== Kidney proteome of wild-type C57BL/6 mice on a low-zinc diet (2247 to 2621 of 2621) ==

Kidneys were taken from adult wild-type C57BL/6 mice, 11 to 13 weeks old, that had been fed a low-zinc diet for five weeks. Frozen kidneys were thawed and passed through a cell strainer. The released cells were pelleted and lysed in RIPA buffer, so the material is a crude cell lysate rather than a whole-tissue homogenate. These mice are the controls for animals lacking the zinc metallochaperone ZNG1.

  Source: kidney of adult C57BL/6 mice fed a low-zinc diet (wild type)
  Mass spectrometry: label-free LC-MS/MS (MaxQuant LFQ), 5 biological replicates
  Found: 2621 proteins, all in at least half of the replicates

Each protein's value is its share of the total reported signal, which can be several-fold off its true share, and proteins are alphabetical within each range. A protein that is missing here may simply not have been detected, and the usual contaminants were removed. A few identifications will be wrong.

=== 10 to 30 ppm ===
  Acss3 – Acyl-CoA synthetase short-chain family member 3, mitochondrial
  Adck5 – Uncharacterized aarF domain-containing protein kinase 5
  Ago2 – Protein argonaute-2
  Aifm2 – Ferroptosis suppressor protein 1
  Akr1c19 – Aldo-keto reductase family 1, member C19
  Appl2 – DCC-interacting protein 13-beta
  Asah2 – Neutral ceramidase
  Ash2l – Set1/Ash2 histone methyltransferase complex subunit ASH2
  Atp5if1 – ATPase inhibitor, mitochondrial
  Atp6v0d2 – V-type proton ATPase subunit d 2
  Blmh – Bleomycin hydrolase
  Brd4 – Bromodomain-containing protein 4
  Bst1 – ADP-ribosyl cyclase/cyclic ADP-ribose hydrolase 2
  Cdk11b – Cyclin-dependent kinase 11B
  Cdk9 – Cyclin-dependent kinase 9
  Ceacam1 – Cell adhesion molecule CEACAM1
  Cmbl – Carboxymethylenebutenolidase homolog
  Cnnm2 – Metal transporter CNNM2
  Coq3 – Ubiquinone biosynthesis O-methyltransferase, mitochondrial
  Coq8b – Atypical kinase COQ8B, mitochondrial
  Cpsf4 – Cleavage and polyadenylation specificity factor subunit 4
  Cpsf7 – Cleavage and polyadenylation specificity factor subunit 7
  Creb1/Crem – Cyclic AMP-responsive element-binding protein 1
  Crk – Adapter molecule crk
  Csde1 – Cold shock domain-containing protein E1
  Csnk1d/Csnk1e – Casein kinase I isoform delta
  Cxadr – Coxsackievirus and adenovirus receptor homolog
  Cyp2e1 – Cytochrome P450 2E1
  Dcn – Decorin
  Ddx47 – Probable ATP-dependent RNA helicase DDX47
  Dhcr24 – Delta(24)-sterol reductase
  Dhx37 – DEAH (Asp-Glu-Ala-His) box polypeptide 37
  Dnpep – Aspartyl aminopeptidase
  Dync1i2 – Cytoplasmic dynein 1 intermediate chain 2
  Ebna1bp2 – Probable rRNA-processing protein EBP2
  Ebp – 3-beta-hydroxysteroid-Delta(8),Delta(7)-isomerase
  Egfr – Epidermal growth factor receptor
  Eif2a – Eukaryotic translation initiation factor 2A
  Eif3h – Eukaryotic translation initiation factor 3 subunit H
  Eif5b – Eukaryotic translation initiation factor 5B
  Fhit – Bis(5'-adenosyl)-triphosphatase
  Fkbp4 – Peptidyl-prolyl cis-trans isomerase FKBP4
  Fndc3a – Fibronectin type-III domain-containing protein 3A
  Fxr2 – RNA-binding protein FXR2
  G3bp2 – Ras GTPase-activating protein-binding protein 2
  Git1 – ARF GTPase-activating protein GIT1
  Gmpr – GMP reductase 1
  Gpam – Glycerol-3-phosphate acyltransferase 1, mitochondrial
  Gpt2 – Alanine aminotransferase 2
  Gsto1 – Glutathione S-transferase omega-1
  Hax1 – HCLS1-associated protein X-1
  Hccs – Holocytochrome c-type synthase
  Hnf1b – Hepatocyte nuclear factor 1-beta
  Ints14 – Integrator complex subunit 14
  Ints5 – Integrator complex subunit 5
  Isca2 – Iron-sulfur cluster assembly 2 homolog, mitochondrial
  Iscu – Iron-sulfur cluster assembly enzyme ISCU
  Ist1 – IST1 homolog
  Kif13b – Kinesin-like protein
  Lamtor3 – Ragulator complex protein LAMTOR3
  Larp7 – La-related protein 7
  Lclat1 – Lysocardiolipin acyltransferase 1
  Lrrc8a – Volume-regulated anion channel subunit LRRC8A
  Lss – Lanosterol synthase
  Mrpl16 – Large ribosomal subunit protein uL16m
  Mrpl45 – Large ribosomal subunit protein mL45
  Mrpl47 – Large ribosomal subunit protein uL29m
  Mrps18b – Small ribosomal subunit protein mS40
  Mrps26 – Small ribosomal subunit protein mS26
  Mrps7 – Small ribosomal subunit protein uS7m
  Mthfsl – 5-formyltetrahydrofolate cyclo-ligase
  Nfia – Nuclear factor 1 A-type
  Nip7 – 60S ribosome subunit biogenesis protein NIP7 homolog
  Nipbl – Nipped-B-like protein
  Ntn4 – Netrin-4
  Nup153 – Nuclear pore complex protein Nup153
  Oxnad1 – Oxidoreductase NAD-binding domain-containing protein 1
  Pdcd11 – Protein RRP5 homolog
  Pdia5 – Protein disulfide-isomerase A5
  Pdlim2 – PDZ and LIM domain protein 2
  Phf5a – PHD finger-like domain-containing protein 5A
  Plpp1 – Phospholipid phosphatase 1
  Poldip3 – Polymerase delta-interacting protein 3
  Polr2a – DNA-directed RNA polymerase II subunit RPB1
  Pon2 – Serum paraoxonase/arylesterase 2
  Ppfibp1 – Liprin-beta-1
  Ppp1r9b – Neurabin-2
  Ppt1 – Palmitoyl-protein thioesterase 1
  Pramel30 – PRAME like 30
  Prkcb/Prkca – Protein kinase C beta type
  Psip1 – PC4 and SFRS1-interacting protein
  Psmb5 – Proteasome subunit beta type-5
  Psmb6 – Proteasome subunit beta type-6
  Psmc6 – 26S proteasome regulatory subunit 10B
  Psme1 – Proteasome activator complex subunit 1
  Ptk7 – Inactive tyrosine-protein kinase 7
  Ptprj – Receptor-type tyrosine-protein phosphatase eta
  Rab11fip5 – Rab11 family-interacting protein 5
  Rab24 – Ras-related protein Rab-24
  Rab27a – Ras-related protein Rab-27A
  Rap2c – Ras-related protein Rap-2c
  Rbm4/Rbm4b – RNA-binding protein 4
  Rdh10 – Retinol dehydrogenase 10
  Rrs1 – Ribosome biogenesis regulatory protein homolog
  Sarnp – SAP domain-containing ribonucleoprotein
  Sec16a – Protein transport protein Sec16A
  Sema4b – Semaphorin-4B
  Sephs2 – Selenide, water dikinase 2
  Serinc3 – Serine incorporator 3
  Shank2 – SH3 and multiple ankyrin repeat domains protein 2
  Slc12a6 – Solute carrier family 12 member 6
  Slc2a9 – Solute carrier family 2, facilitated glucose transporter member 9
  Sltm – SAFB-like transcription modulator
  Snap47 – Synaptosomal-associated protein 47
  Snx1 – Sorting nexin-1
  Snx6 – Sorting nexin-6
  Sptlc2 – Serine palmitoyltransferase 2
  Stk24/Stk26 – Serine/threonine-protein kinase 24
  Strbp – Spermatid perinuclear RNA-binding protein
  Strn3 – Striatin-3
  Supt16h – FACT complex subunit SPT16
  Tapbp – Tapasin
  Tex264 – Testis-expressed protein 264 homolog
  Them6 – Protein THEM6
  Timp3 – Metalloproteinase inhibitor 3
  Tmem176b – Transmembrane protein 176B
  Tmem19 – Transmembrane protein 19
  Tmem222 – Transmembrane protein 222
  Tmppe – Transmembrane protein with metallophosphoesterase domain
  Tpmt – Thiopurine S-methyltransferase
  Ttc7a – Tetratricopeptide repeat protein 7A
  Txndc17 – Thioredoxin domain-containing protein 17
  Ube4a – Ubiquitin conjugation factor E4 A
  Uso1 – General vesicular transport factor p115
  Usp46 – Ubiquitin carboxyl-terminal hydrolase 46
  Vps4b – Vacuolar protein sorting-associated protein 4B
  Wbp11 – WW domain-binding protein 11
  Xab2 – Pre-mRNA-splicing factor SYF1

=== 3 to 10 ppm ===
  Abca9 – ATP-binding cassette sub-family A member 9
  Abcf2 – ATP-binding cassette sub-family F member 2
  Acbd3 – Golgi resident protein GCP60
  Adipoq – Adiponectin
  Adsl – Adenylosuccinate lyase
  Afg3l1 – Mitochondrial inner membrane m-AAA protease component AFG3L1
  Agpat2 – 1-acyl-sn-glycerol-3-phosphate acyltransferase beta
  Aimp2 – Aminoacyl tRNA synthase complex-interacting multifunctional protein 2
  Ak1 – Adenylate kinase isoenzyme 1
  Ambp – Protein AMBP
  Ano10 – Anoctamin-10
  Anp32e – Acidic leucine-rich nuclear phosphoprotein 32 family member E
  Aprt – Adenine phosphoribosyltransferase
  Araf – Serine/threonine-protein kinase A-Raf
  Arglu1 – Arginine and glutamate-rich protein 1
  Arhgap24 – Rho GTPase-activating protein 24
  Arid1a – AT-rich interactive domain-containing protein 1A
  Arl3 – ADP-ribosylation factor-like protein 3
  Atp7a – Copper-transporting ATPase 1
  Atpaf1 – ATP synthase mitochondrial F1 complex assembly factor 1
  B2m – Beta-2-microglobulin
  Baiap2l1 – BAR/IMD domain-containing adapter protein 2-like 1
  Bub3 – Mitotic checkpoint protein BUB3
  C4b – Complement C4-B
  Ccdc127 – Coiled-coil domain-containing protein 127
  Cd2ap – CD2-associated protein
  Cdc40 – Pre-mRNA-processing factor 17
  Cdk5rap3 – CDK5 regulatory subunit-associated protein 3
  Cdkn2aip – CDKN2A-interacting protein
  Cetn2 – Centrin-2
  Cfap20 – Cilia- and flagella-associated protein 20
  Cfd – Complement factor D
  Chchd1 – Small ribosomal subunit protein mS37
  Cln6 – Ceroid-lipofuscinosis, neuronal 6
  Clu – Clusterin
  Cnn2 – Calponin-2
  Cox7a2l – Cytochrome c oxidase subunit 7A2-like, mitochondrial
  Cpne1 – Copine-1
  Ctsl – Procathepsin L
  Cttn – Src substrate cortactin
  Cyfip1 – Cytoplasmic FMR1-interacting protein 1
  Dars2 – Aspartate--tRNA ligase, mitochondrial
  Ddi2 – Protein DDI1 homolog 2
  Ddx27 – Probable ATP-dependent RNA helicase DDX27
  Dgat1 – Diacylglycerol O-acyltransferase 1
  Dhfr – Dihydrofolate reductase
  Dhrs13 – Dehydrogenase/reductase SDR family member 13
  Dhx30 – ATP-dependent RNA helicase DHX30
  Dnajb4 – DnaJ homolog subfamily B member 4
  Dnajc8 – DnaJ homolog subfamily C member 8
  Dpp7 – Dipeptidyl peptidase 2
  Dtymk – Thymidylate kinase
  Dync1li1 – Cytoplasmic dynein 1 light intermediate chain 1
  Dynlrb1 – Dynein light chain roadblock-type 1
  Ears2 – Nondiscriminating glutamyl-tRNA synthetase EARS2, mitochondrial
  Eif1 – Eukaryotic translation initiation factor 1
  Eif4a2 – Eukaryotic initiation factor 4A-II
  Eif4g1 – Eukaryotic translation initiation factor 4 gamma 1
  Eif5 – Eukaryotic translation initiation factor 5
  Emg1 – Ribosomal RNA small subunit methyltransferase NEP1
  Ergic3 – Endoplasmic reticulum-Golgi intermediate compartment protein 3
  Esrrg – Estrogen-related receptor gamma
  Evpl – Envoplakin
  Ewsr1 – RNA-binding protein EWS
  Fads1 – Acyl-CoA (8-3)-desaturase
  Farp2 – FERM, ARHGEF and pleckstrin domain-containing protein 2
  Fhl1 – Four and a half LIM domains protein 1
  Fkbp1a – Peptidyl-prolyl cis-trans isomerase FKBP1A
  Gaa – Lysosomal alpha-glucosidase
  Galnt2 – Polypeptide N-acetylgalactosaminyltransferase 2
  Gamt – Guanidinoacetate N-methyltransferase
  Gdi1 – Rab GDP dissociation inhibitor alpha
  Ghitm – Growth hormone-inducible transmembrane protein
  Gimap4 – GTPase IMAP family member 4
  Glb1 – Beta-galactosidase
  Gle1 – mRNA export factor GLE1
  Golga7 – Golgin subfamily A member 7
  Gsta1 – Glutathione S-transferase
  Gtf2h2 – General transcription factor IIH subunit 2
  Gtf2h4 – General transcription factor IIH subunit 4
  H1f10 – H1 histone family, member X
  H2-Ab1 – H-2 class II histocompatibility antigen, A beta chain
  Heatr1 – HEAT repeat-containing protein 1
  Hexim1 – Protein HEXIM1
  Hip1r – Huntingtin-interacting protein 1-related protein
  Hnf1a – Hepatocyte nuclear factor 1-alpha
  Hspa2 – Heat shock-related 70 kDa protein 2
  Igbp1 – Immunoglobulin-binding protein 1
  Igf2r – Cation-independent mannose-6-phosphate receptor
  Impa1 – Inositol monophosphatase 1
  Ints10 – Integrator complex subunit 10
  Itfg1 – T-cell immunomodulatory protein
  Kat7 – Histone acetyltransferase KAT7
  Kcnj1 – ATP-sensitive inward rectifier potassium channel 1
  Khdrbs3 – KH domain-containing, RNA-binding, signal transduction-associated protein 3
  Lamp1 – Lysosome-associated membrane glycoprotein 1
  Leo1 – RNA polymerase-associated protein LEO1
  Lig3 – DNA ligase 3
  Lrrk2 – Leucine-rich repeat serine/threonine-protein kinase 2
  Mapre1 – Microtubule-associated protein RP/EB family member 1
  Mark2 – Serine/threonine-protein kinase MARK2
  Mars1 – Methionine--tRNA ligase, cytoplasmic
  Meak7 – MTOR-associated protein MEAK7
  Mecp2 – Methyl-CpG-binding protein 2
  Metap2 – Methionine aminopeptidase 2
  Mfge8 – Lactadherin
  Mia2 – Melanoma inhibitory activity protein 2
  Mmgt1 – ER membrane protein complex subunit 5
  Mrpl28 – Large ribosomal subunit protein bL28m
  Mrpl3 – Large ribosomal subunit protein uL3m
  Mrpl57 – Large ribosomal subunit protein mL63
  Mrpl58 – Large ribosomal subunit protein mL62
  Mrps11 – Small ribosomal subunit protein uS11m
  Mtap – S-methyl-5'-thioadenosine phosphorylase
  Napg – Gamma-soluble NSF attachment protein
  Nars1 – Asparagine--tRNA ligase, cytoplasmic
  Nat8 – N-acetyltransferase 8
  Ncbp2 – Nuclear cap-binding protein subunit 2
  Ndufa7 – NADH dehydrogenase [ubiquinone] 1 alpha subcomplex subunit 7
  Nol9 – Polynucleotide 5'-hydroxyl-kinase NOL9
  Npepps – Puromycin-sensitive aminopeptidase
  Npm3 – Nucleoplasmin-3
  Nqo1 – NAD(P)H dehydrogenase [quinone] 1
  Numb – Protein numb homolog
  Nutf2 – Nuclear transport factor 2
  Nvl – Nuclear valosin-containing protein-like
  Otub1 – Ubiquitin thioesterase OTUB1
  Paf1 – RNA polymerase II-associated factor 1 homolog
  Pafah1b2 – Platelet-activating factor acetylhydrolase IB subunit alpha2
  Pard3b – Partitioning defective 3 homolog B
  Pcmt1 – Protein-L-isoaspartate(D-aspartate) O-methyltransferase
  Pdf – Peptide deformylase, mitochondrial
  Pds5a – Sister chromatid cohesion protein PDS5 homolog A
  Pef1 – Peflin
  Phf3 – PHD finger protein 3
  Phpt1 – 14 kDa phosphohistidine phosphatase
  Pigg – Phosphatidylinositol glycan anchor biosynthesis, class G
  Pisd – Phosphatidylserine decarboxylase proenzyme, mitochondrial
  Plekha5 – Pleckstrin homology domain containing, family A member 5
  Plscr3 – Phospholipid scramblase 3
  Pnkd – Probable thioesterase PNKD
  Pom121 – Nuclear envelope pore membrane protein POM 121
  Ppfia1 – Ppfia1 protein
  Ppp1r8 – Nuclear inhibitor of protein phosphatase 1
  Prkaa1 – 5'-AMP-activated protein kinase catalytic subunit alpha-1
  Prkacb – cAMP-dependent protein kinase catalytic subunit beta
  Prmt1 – Protein arginine N-methyltransferase 1
  Prorp – Mitochondrial ribonuclease P catalytic subunit
  Psmb7 – Proteasome subunit beta type-7
  Psmd6 – 26S proteasome non-ATPase regulatory subunit 6
  Psmd8 – 26S proteasome non-ATPase regulatory subunit 8
  Psme2 – Proteasome activator complex subunit 2
  Ptdss1 – Phosphatidylserine synthase 1
  Pth1r – Parathyroid hormone/parathyroid hormone-related peptide receptor
  Ptpa – Serine/threonine-protein phosphatase 2A activator
  Ptpn1 – Tyrosine-protein phosphatase non-receptor type 1
  Ptpn13 – Tyrosine-protein phosphatase non-receptor type 13
  Pxn – Paxillin
  Pygb – Glycogen phosphorylase, brain form
  Pygl – Glycogen phosphorylase, liver form
  Rap1gap – Rap1 GTPase-activating protein 1
  Rbbp6 – E3 ubiquitin-protein ligase RBBP6
  Rbbp9 – Serine hydrolase RBBP9
  Rcor1/Rcor3 – REST corepressor 1
  Rhpn1 – Rhophilin-1
  Rnpep – Aminopeptidase B
  Rpf2 – Ribosome production factor 2 homolog
  Rpl7l1 – Large ribosomal subunit protein uL30-like 1
  RtcA – RNA 3'-terminal phosphate cyclase
  Saraf – Store-operated calcium entry-associated regulatory factor
  Sbf1 – Myotubularin-related protein 5
  Septin11 – Septin-11
  Set – Protein SET
  Sf3b5 – Splicing factor 3B subunit 5
  Sipa1l1 – Signal-induced proliferation-associated 1-like protein 1
  Sirt5 – NAD-dependent protein deacylase sirtuin-5, mitochondrial
  Slc12a9 – Solute carrier family 12 member 9
  Slc17a1 – Sodium-dependent phosphate transport protein 1
  Slc22a22 – Solute carrier family 22 member 22
  Slc25a36 – Solute carrier family 25 member 36
  Slc34a3 – Sodium-dependent phosphate transport protein 2C
  Slc7a9 – b(0,+)-type amino acid transporter 1
  Smarce1 – SWI/SNF-related matrix-associated actin-dependent regulator of chromatin subfamily E member 1
  Snrpf – Small nuclear ribonucleoprotein F
  Sntb1 – Beta-1-syntrophin
  Sorl1 – Sortilin-related receptor
  Sort1 – Sortilin
  Spin1 – Spindlin-1
  Stard10 – START domain-containing protein 10
  Sult1c2 – Sulfotransferase 1C2
  Tap2 – Antigen peptide transporter 2
  Tbc1d10a – TBC1 domain family member 10A
  Tbl2 – Transducin beta-like protein 2
  Tcea3 – Transcription elongation factor A protein 3
  Terf2ip – Telomeric repeat-binding factor 2-interacting protein 1
  Tfap2b/Tfap2a – Transcription factor AP-2-beta
  Timm17a – Mitochondrial import inner membrane translocase subunit Tim17-A
  Timmdc1 – Complex I assembly factor TIMMDC1, mitochondrial
  Tjp3 – Tight junction protein ZO-3
  Tmed5 – Transmembrane emp24 domain-containing protein 5
  Tnfaip8 – Tumor necrosis factor alpha-induced protein 8
  Tomm40l – Mitochondrial import receptor subunit TOM40B
  Trim25 – E3 ubiquitin/ISG15 ligase TRIM25
  Trmt10c – tRNA methyltransferase 10 homolog C
  Ttc38 – Tetratricopeptide repeat protein 38
  Ugt1a10 – UDP-glucuronosyltransferase
  Uqcc2 – Ubiquinol-cytochrome c reductase complex assembly factor 2
  Usp10 – Ubiquitin carboxyl-terminal hydrolase 10
  Utp20 – Small subunit processome component 20 homolog
  Vac14 – Protein VAC14 homolog
  Vamp8 – Vesicle-associated membrane protein 8
  Vps13a – Intermembrane lipid transfer protein VPS13A
  Vps26a – Vacuolar protein sorting-associated protein 26A
  Vps29 – Vacuolar protein sorting-associated protein 29
  Vps45 – Vacuolar protein sorting-associated protein 45
  Vrk3 – Serine/threonine-protein kinase VRK3
  Wdr48 – WD repeat-containing protein 48
  Wdr72 – WD repeat-containing protein 72
  Wls – Protein wntless homolog
  Xpc – DNA repair protein complementing XP-C cells homolog
  Xpnpep3 – Xaa-Pro aminopeptidase 3
  Xrcc5 – X-ray repair cross-complementing protein 5
  Xrcc6 – X-ray repair cross-complementing protein 6
  Yars2 – Tyrosine--tRNA ligase, mitochondrial
  Zc3h13 – Zinc finger CCCH domain-containing protein 13

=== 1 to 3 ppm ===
  Arf4 – ADP-ribosylation factor 4
  Bag1 – BAG family molecular chaperone regulator 1
  Cyp2c23 – Cytochrome P450 2C44
  Eif4g2 – Eukaryotic translation initiation factor 4 gamma 2
  Golph3 – Golgi phosphoprotein 3
  Mrps16 – Small ribosomal subunit protein bS16m
  Msrb2 – Methionine-R-sulfoxide reductase B2, mitochondrial
  Ptp4a2 – Protein tyrosine phosphatase type IVA 2
  Rpl36a – Large ribosomal subunit protein eL42
  Rps29 – Small ribosomal subunit protein uS14
  Uqcc1 – Ubiquinol-cytochrome c reductase complex assembly factor 1

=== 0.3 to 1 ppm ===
  Oxa1l – Mitochondrial inner membrane protein OXA1L